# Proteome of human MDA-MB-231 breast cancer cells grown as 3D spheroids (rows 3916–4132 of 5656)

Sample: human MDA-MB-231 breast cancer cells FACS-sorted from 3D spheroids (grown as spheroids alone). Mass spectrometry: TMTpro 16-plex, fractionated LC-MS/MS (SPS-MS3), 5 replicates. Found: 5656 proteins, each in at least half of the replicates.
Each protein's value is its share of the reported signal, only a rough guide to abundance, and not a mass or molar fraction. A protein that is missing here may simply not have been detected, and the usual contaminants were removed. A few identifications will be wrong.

rank	gene_name	accession	protein	share (ppm)	seen_in
3916	RERG	Q96A58	Ras-related and estrogen-regulated growth inhibitor	25	3/5
3917	EXOC6	Q8TAG9	Exocyst complex component 6	25	5/5
3918	CHD6	Q8TD26	Chromodomain-helicase-DNA-binding protein 6	25	5/5
3919	HERC1	Q15751	Probable E3 ubiquitin-protein ligase HERC1	25	3/5
3920	INTS7	Q9NVH2	Integrator complex subunit 7	25	5/5
3921	DHCR24	Q15392	Delta(24)-sterol reductase	25	3/5
3922	SERPINB8	P50452	Serpin B8	25	5/5
3923	VPS13B	Q7Z7G8	Intermembrane lipid transfer protein VPS13B	25	3/5
3924	ZNF579	Q8NAF0	Zinc finger protein 579	25	5/5
3925	RNF41	Q9H4P4	E3 ubiquitin-protein ligase NRDP1	25	3/5
3926	STK39	Q9UEW8	STE20/SPS1-related proline-alanine-rich protein kinase	25	5/5
3927	SGTA	O43765	Small glutamine-rich tetratricopeptide repeat-containing protein alpha	25	5/5
3928	PPP1R2	P41236	Protein phosphatase inhibitor 2	25	3/5
3929	FNIP1	Q8TF40	Folliculin-interacting protein 1	25	3/5
3930	ATG5	Q9H1Y0	Autophagy protein 5	25	5/5
3931	FLCN	Q8NFG4	Folliculin	25	5/5
3932	NFATC2IP	Q8NCF5	NFATC2-interacting protein	25	5/5
3933	POLR1D	P0DPB6	DNA-directed RNA polymerases I and III subunit RPAC2	25	5/5
3934	C8orf33	Q9H7E9	UPF0488 protein C8orf33	25	5/5
3935	DDX59	Q5T1V6	Probable ATP-dependent RNA helicase DDX59	25	5/5
3936	GMEB1	Q9Y692	Glucocorticoid modulatory element-binding protein 1	25	5/5
3937	RASAL2	Q9UJF2	Ras GTPase-activating protein nGAP	25	3/5
3938	OVCA2	Q8WZ82	Esterase OVCA2	25	5/5
3939	RPTOR	Q8N122	Regulatory-associated protein of mTOR	25	5/5
3940	TPPP3	Q9BW30	Tubulin polymerization-promoting protein family member 3	25	5/5
3941	SUN2	Q9UH99	SUN domain-containing protein 2	25	3/5
3942	ATMIN	O43313	ATM interactor	24	5/5
3943	RNASEH2A	O75792	Ribonuclease H2 subunit A	24	5/5
3944	SRXN1	Q9BYN0	Sulfiredoxin-1	24	3/5
3945	E9PSI1	E9PSI1	Transmembrane 9 superfamily member	24	5/5
3946	STX5	Q13190	Syntaxin-5	24	5/5
3947	MAVS	Q7Z434	Mitochondrial antiviral-signaling protein	24	5/5
3948	ATR	Q13535	Serine/threonine-protein kinase ATR	24	5/5
3949	CROT	Q9UKG9	Peroxisomal carnitine O-octanoyltransferase	24	5/5
3950	FECH	P22830	Ferrochelatase, mitochondrial	24	5/5
3951	DPF2	Q92785	Zinc finger protein ubi-d4	24	5/5
3952	COMMD2	Q86X83	COMM domain-containing protein 2	24	5/5
3953	GCSH	P23434	Glycine cleavage system H protein, mitochondrial	24	5/5
3954	ATAT1	Q5SQI0	Alpha-tubulin N-acetyltransferase 1	24	3/5
3955	AMOTL2	Q9Y2J4	Angiomotin-like protein 2	24	3/5
3956	ETHE1	O95571	Persulfide dioxygenase ETHE1, mitochondrial	24	5/5
3957	NUDCD2	Q8WVJ2	NudC domain-containing protein 2	24	5/5
3958	TAF9	Q16594	Transcription initiation factor TFIID subunit 9	24	5/5
3959	CYLD	Q9NQC7	Ubiquitin carboxyl-terminal hydrolase CYLD	24	3/5
3960	VPS39	Q96JC1	Vam6/Vps39-like protein	24	5/5
3961	MARK3	P27448	MAP/microtubule affinity-regulating kinase 3	24	5/5
3962	CDKAL1	Q5VV42	Threonylcarbamoyladenosine tRNA methylthiotransferase	24	5/5
3963	GPATCH4	Q5T3I0	G patch domain-containing protein 4	24	5/5
3964	WDR62	O43379	WD repeat-containing protein 62	24	3/5
3965	DNAJC17	Q9NVM6	DnaJ homolog subfamily C member 17	24	5/5
3966	EPHA4	P54764	Ephrin type-A receptor 4	24	3/5
3967	SELENOO	Q9BVL4	Protein adenylyltransferase SelO, mitochondrial	24	5/5
3968	RAB27A	P51159	Ras-related protein Rab-27A	24	5/5
3969	GTPBP10	A4D1E9	GTP-binding protein 10	24	5/5
3970	TBCK	Q8TEA7	TBC domain-containing protein kinase-like protein	24	5/5
3971	HLTF	Q14527	Helicase-like transcription factor	24	5/5
3972	AZI2	Q9H6S1	5-azacytidine-induced protein 2	24	3/5
3973	ZNF512	Q96ME7	Zinc finger protein 512	24	3/5
3974	TOE1	Q96GM8	Target of EGR1 protein 1	24	5/5
3975	C4B	P0C0L5	Complement C4-B	24	3/5
3976	UGCG	Q16739	Ceramide glucosyltransferase	24	3/5
3977	TM9SF3	Q9HD45	Transmembrane 9 superfamily member 3	24	5/5
3978	EXOSC9	Q06265	Exosome complex component RRP45	24	5/5
3979	CHEK1	O14757	Serine/threonine-protein kinase Chk1	24	3/5
3980	ZMYM3	Q14202	Zinc finger MYM-type protein 3	24	5/5
3981	MAP3K20	Q9NYL2	Mitogen-activated protein kinase kinase kinase 20	24	5/5
3982	UBAP1	Q9NZ09	Ubiquitin-associated protein 1	24	5/5
3983	OASL	Q15646	2'-5'-oligoadenylate synthase-like protein	24	3/5
3984	CEP290	O15078	Centrosomal protein of 290 kDa	24	3/5
3985	STK35	Q8TDR2	Serine/threonine-protein kinase 35	24	3/5
3986	ODF2	Q5BJF6	Outer dense fiber protein 2	24	5/5
3987	B3GALT6	Q96L58	Beta-1,3-galactosyltransferase 6	24	5/5
3988	PHKA2	P46019	Phosphorylase b kinase regulatory subunit alpha, liver isoform	24	3/5
3989	NDUFAF7	Q7L592	Protein arginine methyltransferase NDUFAF7, mitochondrial	24	5/5
3990	FRG1	Q14331	Protein FRG1	24	5/5
3991	RCC1L	Q96I51	RCC1-like G exchanging factor-like protein	24	5/5
3992	BLTP3A	Q6BDS2	Bridge-like lipid transfer protein family member 3A	24	3/5
3993	TBC1D25	Q3MII6	TBC1 domain family member 25	24	3/5
3994	DTNA	Q9Y4J8	Dystrobrevin alpha	24	5/5
3995	USP28	Q96RU2	Ubiquitin carboxyl-terminal hydrolase 28	24	5/5
3996	FUCA1	P04066	Tissue alpha-L-fucosidase	24	5/5
3997	SNX33	Q8WV41	Sorting nexin-33	23	5/5
3998	NUCB1	Q02818	Nucleobindin-1	23	5/5
3999	KRAS	P01116	GTPase KRas	23	5/5
4000	GTSE1	Q9NYZ3	G2 and S phase-expressed protein 1	23	5/5
4001	NOP10	Q9NPE3	H/ACA ribonucleoprotein complex subunit 3	23	3/5
4002	BPNT2	Q9NX62	Golgi-resident adenosine 3',5'-bisphosphate 3'-phosphatase	23	5/5
4003	NAV1	Q8NEY1	Neuron navigator 1	23	3/5
4004	TRAPPC2L	Q9UL33	Trafficking protein particle complex subunit 2-like protein	23	5/5
4005	NOL7	Q9UMY1	U3 small nucleolar RNA-associated protein NOL7	23	5/5
4006	SGMS1	Q86VZ5	Phosphatidylcholine:ceramide cholinephosphotransferase 1	23	3/5
4007	DYNC2I2	Q96EX3	Cytoplasmic dynein 2 intermediate chain 2	23	5/5
4008	AMBRA1	Q9C0C7	Activating molecule in BECN1-regulated autophagy protein 1	23	3/5
4009	MTX3	Q5HYI7	Metaxin-3	23	5/5
4010	TELO2	Q9Y4R8	Telomere length regulation protein TEL2 homolog	23	3/5
4011	PTS	Q03393	6-pyruvoyl tetrahydrobiopterin synthase	23	5/5
4012	ILKAP	Q9H0C8	Integrin-linked kinase-associated serine/threonine phosphatase 2C	23	5/5
4013	SMYD4	Q8IYR2	Protein-lysine N-methyltransferase SMYD4	23	3/5
4014	HDAC5	Q9UQL6	Histone deacetylase 5	23	3/5
4015	TNS4	Q8IZW8	Tensin-4	23	5/5
4016	PRORP	O15091	Mitochondrial ribonuclease P catalytic subunit	23	5/5
4017	MRPL58	Q14197	Large ribosomal subunit protein mL62	23	5/5
4018	ZFP91	Q96JP5	E3 ubiquitin-protein ligase ZFP91	23	5/5
4019	SSU72	Q9NP77	RNA polymerase II subunit A C-terminal domain phosphatase SSU72	23	5/5
4020	ZNF148	Q9UQR1	Zinc finger protein 148	23	5/5
4021	MTSS2	Q765P7	Protein MTSS 2	23	3/5
4022	RAI1	Q7Z5J4	Retinoic acid-induced protein 1	23	3/5
4023	LCP1	P13796	Plastin-2	23	5/5
4024	LRRC41	Q15345	Leucine-rich repeat-containing protein 41	23	3/5
4025	ABRAXAS2	Q15018	BRISC complex subunit Abraxas 2	23	3/5
4026	R3HDM1	Q15032	R3H domain-containing protein 1	23	5/5
4027	KIF20A	O95235	Kinesin-like protein KIF20A	23	5/5
4028	NENF	Q9UMX5	Neudesin	23	5/5
4029	PPP1R11	O60927	E3 ubiquitin-protein ligase PPP1R11	23	3/5
4030	CENPB	P07199	Major centromere autoantigen B	23	3/5
4031	BRCC3	P46736	Lys-63-specific deubiquitinase BRCC36	23	5/5
4032	DYNC2H1	Q8NCM8	Cytoplasmic dynein 2 heavy chain 1	23	5/5
4033	GALNT4	Q8N4A0	Polypeptide N-acetylgalactosaminyltransferase 4	23	5/5
4034	DCAF5	Q96JK2	DDB1- and CUL4-associated factor 5	23	3/5
4035	KHNYN	O15037	Protein KHNYN	23	5/5
4036	AKAP10	O43572	A-kinase anchor protein 10, mitochondrial	23	5/5
4037	ARFGEF2	Q9Y6D5	Brefeldin A-inhibited guanine nucleotide-exchange protein 2	23	5/5
4038	TARBP2	Q15633	RISC-loading complex subunit TARBP2	23	3/5
4039	TTC33	Q6PID6	Tetratricopeptide repeat protein 33	23	3/5
4040	TRIM56	Q9BRZ2	E3 ubiquitin-protein ligase TRIM56	23	5/5
4041	SSR4	P51571	Translocon-associated protein subunit delta	23	5/5
4042	TTL	Q8NG68	Tubulin--tyrosine ligase	23	5/5
4043	PLCD1	P51178	1-phosphatidylinositol 4,5-bisphosphate phosphodiesterase delta-1	23	5/5
4044	SCAI	Q8N9R8	Protein SCAI	23	3/5
4045	MED15	Q96RN5	Mediator of RNA polymerase II transcription subunit 15	23	5/5
4046	RALGAPA1	Q6GYQ0	Ral GTPase-activating protein subunit alpha-1	23	5/5
4047	DOCK4	Q8N1I0	Dedicator of cytokinesis protein 4	23	5/5
4048	ANKRD26	Q9UPS8	Ankyrin repeat domain-containing protein 26	23	3/5
4049	GLRX	P35754	Glutaredoxin-1	23	3/5
4050	TRIP4	Q15650	Activating signal cointegrator 1	23	5/5
4051	MAP4K3	Q8IVH8	Mitogen-activated protein kinase kinase kinase kinase 3	23	5/5
4052	AIF1L	Q9BQI0	Allograft inflammatory factor 1-like	23	5/5
4053	WDR76	Q9H967	WD repeat-containing protein 76	23	5/5
4054	GTF2H2	Q13888	General transcription factor IIH subunit 2	22	5/5
4055	WAC	Q9BTA9	WW domain-containing adapter protein with coiled-coil	22	5/5
4056	SGK3	Q96BR1	Serine/threonine-protein kinase Sgk3	22	5/5
4057	EPB41L5	Q9HCM4	Band 4.1-like protein 5	22	5/5
4058	FKBP1A	P62942	Peptidyl-prolyl cis-trans isomerase FKBP1A	22	5/5
4059	ZNFX1	Q9P2E3	NFX1-type zinc finger-containing protein 1	22	5/5
4060	RMC1	Q96DM3	Regulator of MON1-CCZ1 complex	22	5/5
4061	DYNC2LI1	Q8TCX1	Cytoplasmic dynein 2 light intermediate chain 1	22	3/5
4062	ZBTB7A	O95365	Zinc finger and BTB domain-containing protein 7A	22	5/5
4063	TSR2	Q969E8	Pre-rRNA-processing protein TSR2 homolog	22	5/5
4064	CCDC43	Q96MW1	Coiled-coil domain-containing protein 43	22	5/5
4065	INTS14	Q96SY0	Integrator complex subunit 14	22	5/5
4066	FAM107B	Q9H098	Protein FAM107B	22	5/5
4067	POGLUT2	Q6UW63	Protein O-glucosyltransferase 2	22	3/5
4068	ATF7IP	Q6VMQ6	Activating transcription factor 7-interacting protein 1	22	5/5
4069	IFT52	Q9Y366	Intraflagellar transport protein 52 homolog	22	3/5
4070	DVL3	Q92997	Segment polarity protein dishevelled homolog DVL-3	22	3/5
4071	GALNS	P34059	N-acetylgalactosamine-6-sulfatase	22	5/5
4072	FAM20B	O75063	Glycosaminoglycan xylosylkinase	22	5/5
4073	PODXL	O00592	Podocalyxin	22	5/5
4074	NSMCE4A	Q9NXX6	Non-structural maintenance of chromosomes element 4 homolog A	22	5/5
4075	USP25	Q9UHP3	Ubiquitin carboxyl-terminal hydrolase 25	22	5/5
4076	KMT2C	Q8NEZ4	Histone-lysine N-methyltransferase 2C	22	3/5
4077	ANKRD13A	Q8IZ07	Ankyrin repeat domain-containing protein 13A	22	5/5
4078	MGAT4B	Q9UQ53	Alpha-1,3-mannosyl-glycoprotein 4-beta-N-acetylglucosaminyltransferase B	22	3/5
4079	USP16	Q9Y5T5	Ubiquitin carboxyl-terminal hydrolase 16	22	3/5
4080	AGFG2	O95081	Arf-GAP domain and FG repeat-containing protein 2	22	5/5
4081	MAN1A2	O60476	Mannosyl-oligosaccharide 1,2-alpha-mannosidase IB	22	5/5
4082	CACUL1	Q86Y37	CDK2-associated and cullin domain-containing protein 1	22	3/5
4083	SH3RF1	Q7Z6J0	E3 ubiquitin-protein ligase SH3RF1	22	3/5
4084	POLR3E	Q9NVU0	DNA-directed RNA polymerase III subunit RPC5	22	5/5
4085	PLAT	P00750	Tissue-type plasminogen activator	22	5/5
4086	DESI1	Q6ICB0	Desumoylating isopeptidase 1	22	3/5
4087	RAD23A	P54725	UV excision repair protein RAD23 homolog A	22	5/5
4088	SAMD9L	Q8IVG5	Sterile alpha motif domain-containing protein 9-like	22	3/5
4089	CD47	Q08722	Leukocyte surface antigen CD47	22	3/5
4090	NFKBIA	P25963	NF-kappa-B inhibitor alpha	22	5/5
4091	LARP6	Q9BRS8	La-related protein 6	22	3/5
4092	WASHC3	Q9Y3C0	WASH complex subunit 3	21	3/5
4093	FOXK2	Q01167	Forkhead box protein K2	21	3/5
4094	NECTIN2	Q92692	Nectin-2	21	5/5
4095	KHK	P50053	Ketohexokinase	21	5/5
4096	THADA	Q6YHU6	tRNA (32-2'-O)-methyltransferase regulator THADA	21	5/5
4097	NDUFB9	Q9Y6M9	NADH dehydrogenase [ubiquinone] 1 beta subcomplex subunit 9	21	5/5
4098	TPRKB	Q9Y3C4	EKC/KEOPS complex subunit TPRKB	21	5/5
4099	AUH	Q13825	Methylglutaconyl-CoA hydratase, mitochondrial	21	5/5
4100	PHLDB3	Q6NSJ2	Pleckstrin homology-like domain family B member 3	21	3/5
4101	MRPL14	Q6P1L8	Large ribosomal subunit protein uL14m	21	5/5
4102	LRRC58	Q96CX6	Leucine-rich repeat-containing protein 58	21	5/5
4103	NIP7	Q9Y221	60S ribosome subunit biogenesis protein NIP7 homolog	21	5/5
4104	PARP12	Q9H0J9	Protein mono-ADP-ribosyltransferase PARP12	21	5/5
4105	NOL3	O60936	Nucleolar protein 3	21	5/5
4106	PLAAT3	P53816	Phospholipase A and acyltransferase 3	21	3/5
4107	SNRNP35	Q16560	U11/U12 small nuclear ribonucleoprotein 35 kDa protein	21	3/5
4108	GSK3B	P49841	Glycogen synthase kinase-3 beta	21	5/5
4109	EPHB2	P29323	Ephrin type-B receptor 2	21	3/5
4110	NCEH1	Q6PIU2	Neutral cholesterol ester hydrolase 1	21	5/5
4111	GEMIN8	Q9NWZ8	Gem-associated protein 8	21	3/5
4112	CBLB	Q13191	E3 ubiquitin-protein ligase CBL-B	21	3/5
4113	TTC17	Q96AE7	Tetratricopeptide repeat protein 17	21	5/5
4114	LPIN3	Q9BQK8	Phosphatidate phosphatase LPIN3	21	3/5
4115	APBA3	O96018	Amyloid-beta A4 precursor protein-binding family A member 3	21	5/5
4116	HEATR3	Q7Z4Q2	HEAT repeat-containing protein 3	21	5/5
4117	HACD3	Q9P035	Very-long-chain (3R)-3-hydroxyacyl-CoA dehydratase 3	21	5/5
4118	MEAF6	Q9HAF1	Chromatin modification-related protein MEAF6	21	3/5
4119	SECISBP2	Q96T21	Selenocysteine insertion sequence-binding protein 2	21	3/5
4120	TAB3	Q8N5C8	TGF-beta-activated kinase 1 and MAP3K7-binding protein 3	21	5/5
4121	UNC119	Q13432	Protein unc-119 homolog A	21	5/5
4122	SLC25A1	P53007	Tricarboxylate transport protein, mitochondrial	21	5/5
4123	SDHAF4	Q5VUM1	Succinate dehydrogenase assembly factor 4, mitochondrial	21	3/5
4124	ENY2	Q9NPA8	Transcription and mRNA export factor ENY2	21	5/5
4125	COQ6	Q9Y2Z9	Ubiquinone biosynthesis monooxygenase COQ6, mitochondrial	21	3/5
4126	SNAPIN	O95295	SNARE-associated protein Snapin	21	5/5
4127	WWC2	Q6AWC2	Protein WWC2	21	5/5
4128	VHL	P40337	von Hippel-Lindau disease tumor suppressor	21	5/5
4129	PEX1	O43933	Peroxisomal ATPase PEX1	21	3/5
4130	STBD1	O95210	Starch-binding domain-containing protein 1	21	5/5
4131	CEMIP	Q8WUJ3	Cell migration-inducing and hyaluronan-binding protein	21	3/5
4132	GINS3	Q9BRX5	DNA replication complex GINS protein PSF3	21	5/5